Title: PS 20:2_20:2

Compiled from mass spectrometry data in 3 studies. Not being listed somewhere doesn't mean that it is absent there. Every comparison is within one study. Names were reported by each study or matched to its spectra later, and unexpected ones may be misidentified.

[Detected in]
Hep3B cells (Homo sapiens) [1 study]
RCC4 cells (Homo sapiens) [1 study]
liver (Mus musculus) [1 study]